**Mus musculus Mettl16 (RNA N(6)-adenosine-methyltransferase METTL16)**

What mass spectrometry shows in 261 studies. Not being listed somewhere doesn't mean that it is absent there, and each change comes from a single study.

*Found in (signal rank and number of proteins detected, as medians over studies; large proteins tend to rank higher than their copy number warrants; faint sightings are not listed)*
• gastruloids  rank 1100 of 5000 (1 study)
• activated CD4+ T cells  rank 1200 of 4600 (2 studies, 650 to 1800)
• spermatocytes  rank 1500 of 7000 (1 study)
• MEF cells  rank 1500 of 5100 (1 study)
• spermatogonia  rank 1600 of 5900 (2 studies)
• lung adenocarcinoma cells  rank 1600 of 5500 (1 study)
• B cells  rank 1700 of 6800 (2 studies, 1200 to 2300)
• CGR8 cells  rank 1700 of 6000 (1 study)
• ML-1 cells  rank 1900 of 7000 (1 study)
• embryo  rank 1700 of 5700 (1 study)
• head  rank 1700 of 5800 (1 study)
• embryonic stem cells  rank 1700 of 5000 (23 studies, middle half 1500 to 2100)
• activated B cells  rank 2100 of 7800 (2 studies, 1700 to 2600)
• somites  rank 2200 of 7500 (1 study)
• retinal progenitor cells  rank 1800 of 4700 (1 study)
• BV-2 cells  rank 2100 of 6200 (3 studies, 1900 to 2900)
• immortalized macrophages  rank 1900 of 4900 (1 study)
• naive CD8+ T cells  rank 1800 of 4300 (1 study)
• neural stem cells  rank 2100 of 6000 (2 studies, 2000 to 2300)
• MIN6 cells  rank 2500 of 8300 (1 study)
• B16-F10 cells  rank 2400 of 7400 (1 study)
• LM3 cells  rank 2100 of 5800 (1 study)
• anterior presomitic mesoderm  rank 2400 of 7500 (1 study)
• blood progenitor cells  rank 2500 of 8300 (1 study)
• Ba/F3 cells  rank 2100 of 5300 (2 studies, 1500 to 2600)
• immortalized bone marrow-derived macrophages  rank 2000 of 5100 (3 studies, 1200 to 2100)
• CD8+ T cells  rank 2300 of 6800 (10 studies, middle half 2000 to 2900)
• spleen B cells  rank 2200 of 5900 (2 studies, 2100 to 2200)
• posterior presomitic mesoderm  rank 2500 of 7400 (1 study)
• kidney medullary cells  rank 1900 of 4200 (1 study)
• T-cell blasts  rank 1900 of 4100 (1 study)
• naive CD4+ T cells  rank 1900 of 4200 (2 studies, 1500 to 2400)
• N9 microglia  rank 2400 of 6300 (1 study)
• Paneth cells  rank 2000 of 4600 (1 study)
• IMG microglial cells  rank 2700 of 7700 (2 studies, 2500 to 2900)
• round spermatids  rank 2500 of 7000 (1 study)
• thymus  rank 2700 of 7800 (3 studies, 2200 to 5100)
• embryonic fibroblasts  rank 2500 of 6400 (19 studies, middle half 1800 to 3900)
• spinal cord stem cell cultures  rank 2200 of 4900 (1 study)
• Paneth cells (Mus musculus with Salmonella enterica)  rank 2100 of 4600 (1 study)
• pre-B cells  rank 1700 of 3100 (1 study)
• Hepa 1-6 cells  rank 2800 of 7800 (1 study)
• E0771 cells  rank 2500 of 6000 (1 study)
• small cell lung cancer cells  rank 2400 of 5700 (1 study)
• marginal zone B cells  rank 2300 of 4900 (1 study)
• splenic marginal zone B cells  rank 2300 of 4900 (1 study)
• bone marrow pro/pre-B cells  rank 2100 of 4200 (1 study)
• mIMCD-3 cells  rank 2400 of 5100 (2 studies, 2300 to 2500)
• cytotoxic T cells  rank 2800 of 6600 (5 studies, 2500 to 3100)
• RAW264.7 cells  rank 2600 of 5700 (2 studies, 2100 to 3100)
• CLU177 cells  rank 2200 of 4100 (1 study)
• microglia  rank 3000 of 7200 (4 studies, 1700 to 6300)
• forebrain  rank 3100 of 7600 (1 study)
• iKras PDAC cells  rank 2500 of 5100 (1 study)
• J774A.1 cells  rank 2700 of 5900 (1 study)
• muscle stem cells  rank 2900 of 6900 (1 study)
• lung tumor  rank 2400 of 4400 (1 study)
• podocytes  rank 3100 of 7400 (1 study)
• T cells  rank 3000 of 6800 (2 studies, 2600 to 3400)
• MH22a cells  rank 2900 of 6300 (1 study)
• Pfa1 cells  rank 2300 of 4100 (1 study)
• NSC-34 cells  rank 2900 of 6300 (1 study)
• embryonic cerebral cortex  rank 2900 of 6200 (2 studies, 2800 to 3000)
• LLC cells  rank 2700 of 5500 (1 study)
• embryo head  rank 3200 of 7400 (1 study)
• hematopoietic progenitor cells  rank 3000 of 6600 (1 study)
• lymph node T cells  rank 3100 of 7000 (1 study)
• pluripotent stem cells  rank 3100 of 7000 (1 study)
• neural retina  rank 3000 of 6200 (2 studies, 2800 to 3100)
• Hoxb8 progenitor cells  rank 2600 of 4800 (1 study)
• NIH-3T3 cells  rank 3000 of 6200 (4 studies, 2600 to 4300)
• CD4+ T cells  rank 3200 of 7100 (7 studies, 2800 to 4500)
• retina  rank 2800 of 5300 (6 studies, 1700 to 3900)
• mini-oocytes  rank 3000 of 6000 (1 study)
• pancreatic cancer organoids  rank 2800 of 5100 (1 study)
• glomeruli  rank 3900 of 9700 (1 study)
• C2C12 cells  rank 3400 of 7200 (1 study)
• NCU10K cells  rank 2400 of 3600 (1 study)
• blastocyst  rank 2700 of 4400 (3 studies, 1500 to 3500)
• Th2 cells  rank 3400 of 7200 (2 studies, 3400 to 3500)
• lung  rank 3700 of 8400 (3 studies, 3600 to 5500)
• KPK cells  rank 2400 of 3700 (1 study)
• MutuDC cells  rank 3300 of 6400 (1 study)
• pancreatic islets  rank 3700 of 8400 (3 studies, 3600 to 4800)
• natural killer cells  rank 2800 of 4600 (1 study)
• AML cells  rank 3200 of 5600 (1 study)
• kidney glomerulus  rank 4000 of 8800 (1 study)
• pancreatic cancer cells  rank 3600 of 7100 (1 study)
• BMA3.1A7 cells  rank 3200 of 5500 (1 study)
• bEnd.3 cells  rank 3200 of 5300 (2 studies, 2900 to 3500)
• cardiac outflow tract  rank 3500 of 6200 (1 study)
• cortical neurons (Mus musculus with West Nile virus)  rank 3100 of 4800 (1 study)
• colon epithelial cells  rank 3500 of 6200 (2 studies, 2400 to 4500)
• pancreatic epithelial cells  rank 3200 of 5400 (1 study)
• ovary  rank 3700 of 6900 (2 studies, 3700 to 3800)
• GT1-7 cells  rank 2900 of 4200 (1 study)
• spleen  rank 4000 of 7800 (8 studies, middle half 3700 to 4600)
• tenocytes  rank 3600 of 6200 (1 study)
• cortical astrocytes  rank 3700 of 6500 (1 study)
• cortex  rank 3700 of 6700 (1 study)
• heart  rank 3700 of 6500 (2 studies, 3300 to 4100)
• intestinal organoids  rank 3300 of 5300 (2 studies, 3000 to 3700)
• peritoneal exudate cells  rank 3200 of 4700 (1 study)
• Neuro-2a cells  rank 3900 of 7200 (2 studies, 2700 to 5100)
• cortical GFP-negative cells  rank 3200 of 4700 (1 study)
• fibroblasts  rank 3700 of 6400 (2 studies, 2900 to 4500)
• bone marrow  rank 4100 of 7600 (2 studies, 4000 to 4100)
• hippocampal neurons  rank 4000 of 7300 (2 studies)
• γδT17 cells  rank 3700 of 6100 (1 study)
• cortical neurons  rank 3700 of 6200 (2 studies, 3700 to 3800)
• bone marrow inflammatory monocytes  rank 3800 of 6700 (1 study)
• colon (Mus musculus with Citrobacter rodentium)  rank 3300 of 4700 (1 study)
• neocortex  rank 3500 of 5100 (1 study)
• colon  rank 4700 of 9400 (2 studies, 4500 to 4900)
• cancer-associated fibroblasts  rank 3600 of 5500 (1 study)
• midbrain  rank 3500 of 5100 (1 study)
• B16 cells  rank 3700 of 5600 (1 study)
• ileum  rank 4000 of 6100 (1 study)
• hepatocytes  rank 4500 of 7700 (2 studies, 3800 to 5100)
• testis  rank 4700 of 8400 (3 studies, 1700 to 4700)
• Th17 cells  rank 4000 of 6000 (1 study)
• liver  rank 4400 of 7500 (10 studies, middle half 4000 to 5300)
• dorsal root ganglion  rank 4900 of 8800 (2 studies, 4100 to 5700)
• spinal cord macrophages  rank 4800 of 8400 (1 study)
• bone marrow-derived macrophages  rank 4200 of 6500 (3 studies, 3400 to 4700)
• hepatoma cells  rank 4900 of 8600 (1 study)
• peritoneal macrophages  rank 4400 of 6800 (1 study)
• distal colon  rank 4100 of 6000 (1 study)
• cerebellum  rank 4400 of 6900 (3 studies, 3600 to 4800)
• brain endothelial cells  rank 4500 of 7200 (1 study)
• cultured microglia  rank 4500 of 7000 (1 study)
• kidney  rank 5200 of 9400 (2 studies, 4900 to 5500)
• proximal colon  rank 4200 of 5900 (1 study)
• paw skin  rank 4700 of 6900 (2 studies, 4300 to 5200)
• striatum  rank 4800 of 7000 (2 studies, 3500 to 6000)
• subcutaneous white adipose tissue  rank 4700 of 6900 (2 studies, 3900 to 5500)
• pancreas  rank 5100 of 7900 (1 study)
• hippocampus  rank 5100 of 7300 (3 studies, 4000 to 5500)
• primary neurons  rank 5800 of 9200 (1 study)
• intestine  rank 5400 of 8000 (1 study)
• thoracic aorta  rank 5500 of 7900 (1 study)
• brain  rank 5800 of 8300 (5 studies, 3800 to 6100)
• thalamus  rank 6200 of 8800 (1 study)

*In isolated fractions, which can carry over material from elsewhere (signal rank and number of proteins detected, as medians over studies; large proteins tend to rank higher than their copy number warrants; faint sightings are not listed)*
• T-cell blasts, T-cell immunological synaptosomes  rank 460 of 3300 (1 study)
• embryonic stem cells, chromatin  rank 670 of 3900 (4 studies, 490 to 1400)
• embryonic stem cells, nucleus  rank 670 of 3100 (1 study)
• T-cell blasts, exosomes  rank 720 of 3500 (1 study)
• embryonic stem cells, nuclear extract  rank 720 of 2700 (1 study)
• early differentiated embryonic stem cells, chromatin  rank 920 of 4200 (1 study)
• embryonic stem cells, cytosol  rank 930 of 3300 (1 study)
• epiblast stem cells, chromatin  rank 1100 of 4000 (1 study)
• bone marrow, cytoplasm  rank 2200 of 8000 (1 study)

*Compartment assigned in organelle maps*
• cytoplasm  liver

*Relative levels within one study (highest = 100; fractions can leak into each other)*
• microglia 100, BV-2 cells 75, cultured microglia 20

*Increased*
• 8-cell embryo vs 4-cell embryo [mouse oocytes and preimplantation embryos]: quantified only in 8-cell (n=3)
• LPS + IL-4 stimulation vs naive [primary B cells from mouse lymph nodes, activated in culture]: 1.8× (n=3)
• activated vs naive [primary B cells from mouse lymph nodes]: 1.9× (n=3)
• LPS and IL-4 (24 h) vs naive [CD19+ B cells sorted from lymph nodes of adult C57BL/6 mice]: 1.6× (n=3)
• anti-IgM (40 h) vs naive [B cells purified from lymph nodes of adult C57BL/6 mice]: 1.6× (n=3)
• anti-IgM + anti-CD40 (40 h) vs naive [B cells purified from lymph nodes of adult C57BL/6 mice]: 1.8× (n=3)
• anti-IgM + anti-CD40 + IL-4 (40 h) vs naive [B cells purified from lymph nodes of adult C57BL/6 mice]: 1.7× (n=3)
• blastocyst vs full-grown oocyte [blastocysts from C57BL/6J female x PWK/PhJ male mice, cultured in vitro from 8-cell embryos vs full-grown oocytes of C57BL/6J female mice]: quantified only in Blastocyst (n=2)
• CD3/CD28 stimulation for 48 h vs not stimulated, Foxk1 knockout [CD8+ T cells from wild-type mice]: 1.6× (n=4)
• epiblast-like stem cells (72 h) vs 2iL ground state [mouse E14Tg2a embryonic stem cells]: 1.6× (n=3)
• 2iL to serum/LIF for 1 day vs 2iL [mouse E14Tg2a embryonic stem cells]: 1.5× (n=3)
• 2iL to serum/LIF for 3 days vs 2iL [mouse E14Tg2a embryonic stem cells]: 2.1× (n=3)
• 2iL to serum/LIF for 7 days vs 2iL [mouse E14Tg2a embryonic stem cells]: 1.7× (n=3)
• Kras G12D induction (doxycycline 24 h) vs uninduced [RNA-crosslinked protein interface fraction (OOPS) of mouse iKras pancreatic ductal adenocarcinoma cells]: 1.5× (n=6)
• LPS (24 h) vs untreated [immortalized mouse macrophages (wild type)]: 1.6× (n=3)
• LPS (6 h) vs untreated, in MARCKS knockout cells [immortalized mouse macrophages with CRISPR MARCKS knockout]: 1.6× (n=3)
• LPS (24 h) vs untreated, in MARCKS knockout cells [immortalized mouse macrophages with CRISPR MARCKS knockout]: 1.5× (n=3)
• wild-type Citrobacter rodentium infection vs uninfected [intestinal epithelial cells isolated from the colon of mice]: 1.5× (n=2)
• liver-specific Lonp1 knockout vs wild type [liver of mice]: 1.9× (n=3)
• hepatocyte-specific Atg7 knockout vs control [cytoplasmic fraction of livers from 3-month-old C57BL/6 mice]: 2.6×
• 24 h activation with anti-CD3/CD28 vs resting, young mice [naive CD4+ T cells purified from spleens of mice]: 2.1× (n=3)
• cycloheximide vs control [mouse NIH/3T3 fibroblasts]: 1.7× (n=4)
• siRNA knockdown vs negative control siRNA [cultured NG2-positive pericytes from mouse skin]: 1.7× (n=3)

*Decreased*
• mTOR inhibitor (5 days) vs normal E4.5 [single pre-implantation mouse embryos]: 1.8× (n=4)
• 4 weeks vs 1 week of age [brain of C57BL/6J mice]: 1.9× (n=9)
• DSS colitis day 80 vs healthy [decellularized extracellular matrix of colon from mice]: 1.6× (n=5)
• 2i + LIF medium vs serum + LIF medium [chromatin purified by SPACE from 46C mouse embryonic stem cells]: 2× (n=2)
• 2i + LIF medium vs serum + LIF medium [46C mouse embryonic stem cells]: 1.5× (n=2)
• day 4 neutrophils vs day 0 progenitors, control cells [neutrophils differentiated from mouse Hoxb8 cells for 4 days vs mouse Hoxb8 cell-derived progenitors, before differentiation]: 2.9× (n=3)
• differentiated enterocyte-like state (Wnt inhibition with IWP-2) vs crypt-like state (Wnt stimulation with CHIR99021) [mini-gut organoids grown from mouse Lgr5+ intestinal stem cells in Matrigel]: 2.2× (n=3)
• differentiated (Wnt inhibition, IWP-2) vs crypt-like (Wnt stimulation, CHIR99021) [mini-gut organoids grown in Matrigel from mouse Lgr5+ intestinal stem cells]: 2.3× (n=3)
• postnatal day 1 vs embryonic day 15.5, wild type [whole lenses of postnatal day 1 C57BL/6J mice vs whole lenses of embryonic day 15.5 C57BL/6J mice]: 1.3× (n=3)
• beta-cell Vps41 knockout vs floxed control [pancreatic islets of female mice]: 1.6× (n=3)
• zygotene vs leptotene spermatocytes [sorted male germ cells from mouse testis]: 1.8× (n=3)

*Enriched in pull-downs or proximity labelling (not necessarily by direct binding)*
• UV cross-linked vs non-cross-linked, R6/2 model [RNA-bound peptides from brain cells of 12-week-old wild-type and R6/2 Huntington's disease model mice]: quantified only in HD UV (n=5)
• EdU pulse-chase (2 h) vs DMSO control with 2 h chase [streptavidin pull-downs of EdU-labelled DNA-bound proteins from murine polyomavirus-infected C57 mouse embryonic fibroblasts]: quantified only in Chase EdU (n=5)
• EU-labelled vs no-EU control, 0 h of NANOG degradation [EU-RNA click-chemistry pull-downs from mouse embryonic stem cells]: quantified only in EU 0 h (n=3)
• EU-labelled vs no-EU control, 2 h of NANOG degradation [EU-RNA click-chemistry pull-downs from mouse embryonic stem cells]: quantified only in EU 2 h (n=3)
• EU-labelled vs no-EU control, 6 h of NANOG degradation [EU-RNA click-chemistry pull-downs from mouse embryonic stem cells]: quantified only in EU 6 h (n=3)

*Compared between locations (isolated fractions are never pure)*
• GFP-positive interneurons vs GFP-negative cells, both sham [Mus musculus]: 7.4× higher (n=6)
• dorsal spinal cord vs dorsal root ganglia [Mus musculus]: 3.4× lower (n=6)
• nucleus vs cytosol [mouse neural stem cells]: 1.9× lower (n=4)
• pDC vs cDC2 [Mus musculus]: 2.1× lower (n=4)
• TIS vs parental cell lysate [Mus musculus T-cell blasts]: 14× higher (n=3)
• exosomes vs parental cell lysate [Mus musculus T-cell blasts]: 6× higher (n=3)

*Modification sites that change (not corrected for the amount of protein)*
• S425 phosphorylation (Q9CQG2): TrkC D240A;D242A knock-in vs wild type [cortex of 4-6 week-old mice]: 1.3× lower (n=4)
• S450 phosphorylation (Q9CQG2): JAK2 V617F vs wild-type JAK2, both untreated [mouse Ba/F3 pro-B cells expressing JAK2]: 6.7× higher (n=4)
• T459 phosphorylation (Q9CQG2): TNF vs untreated, both unstimulated [mouse 3T3-L1 adipocytes differentiated in culture]: 1.6× lower (n=4)
• T459 phosphorylation (Q9CQG2): HBSS starvation (1 h) vs fed DMEM, in ULK1-re-expressing cells [ULK1/ULK2 double knockout mouse embryonic fibroblasts]: 2.2× higher (n=5)
• T459 phosphorylation (Q9CQG2): 4OHT induction of cRAF-ErT2 (2 h) vs non-induced, both with DMSO [Erk1-knockout, Erk2-null mouse embryonic stem cells expressing analogue-sensitive Erk2 Q103A and inducible cRAF-ErT2]: 1.4× lower (n=3)
• T463 phosphorylation (Q9CQG2): 72 h of epiblast-like cell induction vs untreated [mouse embryonic stem cells (E14TG2a) differentiated towards epiblast-like cells]: 4× higher (n=4)
• T463 phosphorylation (Q9CQG2): day 3 vs day 1 after plating, wild-type Erk1 [mouse NIH3T3 cell clones stably expressing human Erk1]: 1.7× lower (n=3)